Homo sapiens NPRL2 (GATOR1 complex protein NPRL2)

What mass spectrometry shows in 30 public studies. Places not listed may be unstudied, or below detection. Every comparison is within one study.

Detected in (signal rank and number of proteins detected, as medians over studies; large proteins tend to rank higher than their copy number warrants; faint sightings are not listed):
KM12C cells | rank 3800 of 6800 (1 study)
SW620 cells | rank 3900 of 6800 (1 study)
differentiated neural progenitor cells | rank 3600 of 5900 (1 study)
OCI-AML2 cells | rank 4000 of 6100 (1 study)
KM12SM cells | rank 4200 of 6700 (1 study)
RC-K8 cells | rank 4900 of 7800 (1 study)
HMy2.C1R cells | rank 4800 of 7700 (1 study)
LS180 cells | rank 5900 of 11000 (1 study)
white matter | rank 4700 of 6900 (1 study)
mesenchymal stem cells | rank 5000 of 7500 (1 study)
IMR-90 cells | rank 5500 of 8800 (1 study)
JJN-3 cells | rank 5500 of 8400 (1 study)
1321N1 cells | rank 6400 of 11000 (1 study)
SH-SY5Y cells | rank 6000 of 9400 (3 studies, 3300 to 6500)
MM.1S cells | rank 5600 of 8300 (1 study)
D283 Med cells | rank 6000 of 9600 (1 study)
HCT116 cells | rank 6400 of 11000 (1 study)
NCI-H929 cells | rank 5800 of 8500 (1 study)
lentoid bodies | rank 6000 of 8700 (1 study)
induced pluripotent stem cells | rank 6100 of 8800 (2 studies, 5500 to 6700)
kidney tubular epithelial cells | rank 6300 of 9200 (1 study)
iPSC-derived macrophages | rank 6300 of 9100 (1 study)
HEK293 cells | rank 7200 of 11000 (1 study)

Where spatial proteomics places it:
cytosol, including cytoskeleton (UniProt gives lysosome) | HCC827 cells, NCI-H322 cells, U251 cells

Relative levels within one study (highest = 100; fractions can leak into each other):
COG-LL-394h cells 100, MN-60 cells 85, 380 cells 80, ALL-PO cells 78, down to SUP-B15 cells 23

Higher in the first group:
osteogenic induction for 14 days vs growth medium (day 0), control shRNA cells — human ASC/TERT1 adipose-derived mesenchymal stem cells carrying a control shRNA vector — quantified only in shCtrl day 14 (n=3)
day 8 vs day 0 of neuronal differentiation — H9 human embryonic stem cells differentiating into induced neurons by NGN2 induction — 1.3-fold (n=2)
day 10 vs day 0 of neuronal differentiation — H9 human embryonic stem cells differentiating into induced neurons by NGN2 induction — 1.6-fold (n=2)

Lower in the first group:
5 µM FRB44 vs untreated — patient-derived GNS166 glioma stem cells cultured as adherent neural stem cell cultures — 1.7-fold (n=4)
CB039 (24 h) vs DMSO — human HCT-116 colon cancer cells — 2-fold (n=4)
CB093 (24 h) vs DMSO — human HCT-116 colon cancer cells — 1.9-fold (n=4)
day 4 vs day 0 of neuronal differentiation — H9 human embryonic stem cells differentiating into induced neurons by NGN2 induction — 1.4-fold (n=2)
ATP6V1E1 knockdown vs non-targeting control — lysosomes isolated by Lyso-IP from human K562 CRISPRi cells (total lysosomal extract) — 2.6-fold (n=3)
EZH2 inhibitor vs DMSO — human SU-DHL-6 diffuse large B cell lymphoma cells — 1.6-fold (n=4)

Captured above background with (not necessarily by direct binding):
TurboID-TMEM192 vs cytosolic TurboID-NES, both after starvation and replenishment — streptavidin pull-downs of biotinylated proteins from human Flp-In T-REx 293 cells expressing TurboID fusions — quantified only in TMEM192 replenished (n=3)

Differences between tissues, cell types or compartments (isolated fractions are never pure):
membrane/organelle fraction vs cytosol, resting cells — Homo sapiens CD4+ T cells — 1.8-fold lower (n=3)